Lipid changes in ventricles of male mice with cardiac dominant-negative PI3K (homozygous) versus non-transgenic mice

Ventricles, taken as combined left and right ventricular tissue, were collected from about 20-week-old male FVB/N mice after a 6-hour fast. The test mice carry two copies of a cardiac-specific dominant-negative transgene that lowers class IA phosphoinositide 3-kinase (PI3K) activity in cardiomyocytes. These mice develop smaller hearts, cardiac dysfunction and fibrosis, and they are more susceptible to atrial enlargement and thrombi. Lipids were measured by targeted reversed-phase LC-MS/MS and compared with non-transgenic controls.

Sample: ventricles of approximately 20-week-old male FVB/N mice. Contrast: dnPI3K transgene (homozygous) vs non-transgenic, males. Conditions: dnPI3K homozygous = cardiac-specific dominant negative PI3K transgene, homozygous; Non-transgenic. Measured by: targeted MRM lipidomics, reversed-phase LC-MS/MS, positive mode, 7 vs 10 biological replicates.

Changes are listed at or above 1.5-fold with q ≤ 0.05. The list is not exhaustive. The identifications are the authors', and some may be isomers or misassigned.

Of 621 compounds tested, 19 were higher and 28 lower in “dnPI3K homozygous” than in “Non-transgenic”.

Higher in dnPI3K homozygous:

| molecule | fold change | replicates agreeing | q |
| --- | --- | --- | --- |
| CAR 14:1;OH | 4.2x | 6/7 | 0.03 |
| HexCer 18:2;O2/22:0 | 2.4x | 7/7 | 0.009 |
| HexCer 18:1;O2/20:0 | 2.1x | 7/7 | 0.008 |
| HexCer 18:1;O2/24:0 | 2.1x | 7/7 | 0.002 |
| PC 32:2 | 2x | 7/7 | 4e-06 |
| GM3 18:1;O2/24:0 | 1.9x | 7/7 | 0.02 |
| PC O-44:7 | 1.9x | 7/7 | 0.0004 |
| HexCer 18:1;O2/22:0 | 1.8x | 7/7 | 0.003 |
| GM3 18:1;O2/24:1 | 1.8x | 6/7 | 0.03 |
| PC 14:0_16:0 | 1.8x | 7/7 | 1e-05 |
| GM3 18:1;O2/22:0 | 1.8x | 7/7 | 0.0002 |
| PE P-20:1/20:4 | 1.7x | 7/7 | 0.006 |
| Cer 18:0;O/22:0 | 1.7x | 7/7 | 0.02 |
| PC 14:0_22:6 | 1.7x | 7/7 | 0.0004 |
| PC 14:0_20:4 | 1.6x | 7/7 | 0.0003 |
| PC 31:1 | 1.6x | 7/7 | 0.009 |
| PE P-20:0/22:6 | 1.6x | 7/7 | 0.0008 |
| PC P-18:0/22:6 | 1.6x | 7/7 | 0.0004 |
| PC 32:1 | 1.6x | 7/7 | 0.004 |

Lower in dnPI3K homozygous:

| compound | fold change | replicates agreeing | q |
| --- | --- | --- | --- |
| PC 42:10 | 3.3x | 7/7 | 5e-07 |
| PC 44:12 | 2.7x | 7/7 | 6e-05 |
| LPI 20:4 | 2.6x | 7/7 | 0.004 |
| PE O-18:1/22:6 | 2.4x | 7/7 | 4e-05 |
| PC P-16:0/18:1 | 2.3x | 7/7 | 5e-07 |
| PE O-16:0/22:6 | 2.3x | 7/7 | 5e-07 |
| PC 38:6 | 2.1x | 7/7 | 5e-07 |
| TG 58:9 | 1.9x | 6/7 | 0.02 |
| TG 58:8 | 1.9x | 6/7 | 0.02 |
| LPI 18:2 | 1.9x | 7/7 | 0.008 |
| PC P-18:1/18:1 | 1.9x | 7/7 | 5e-05 |
| PE O-18:0/22:6 | 1.9x | 7/7 | 9e-06 |
| PC 42:9 | 1.9x | 7/7 | 0.0006 |
| TG 56:6 | 1.8x | 6/7 | 0.01 |
| PC 18:2_20:5 | 1.8x | 7/7 | 5e-05 |
| PE O-18:0/22:5 | 1.8x | 7/7 | 7e-05 |
| TG 56:8 | 1.8x | 7/7 | 0.02 |
| PE O-38:5 | 1.7x | 7/7 | 0.0004 |
| TG 56:7 | 1.7x | 7/7 | 0.003 |
| PE O-18:1/18:2 | 1.7x | 7/7 | 0.02 |
| DG 18:2_22:6 | 1.6x | 6/7 | 0.03 |
| PE 20:0_20:4 | 1.6x | 7/7 | 4e-05 |
| Hex2Cer 18:1;O2/20:0 | 1.6x | 7/7 | 0.02 |
| PE P-18:1/18:2 | 1.5x | 6/7 | 0.002 |
| PC 40:8 | 1.5x | 7/7 | 0.0009 |
| Cer 18:1;O2/20:0 | 1.5x | 7/7 | 0.008 |
| PE 17:0_20:4 | 1.5x | 7/7 | 6e-05 |
| PE P-18:1/22:5 | 1.5x | 7/7 | 0.02 |

Several glycosphingolipids rise together, including three GM3 gangliosides with 22- and 24-carbon chains and several hexosylceramides. GM3 is a ganglioside known to modulate IGF1 receptor–PI3K signalling. On the other side, many ether-linked and diacyl phospholipids carrying 22:6 (docosahexaenoic acid) or other highly unsaturated chains fall, as do several polyunsaturated triglycerides.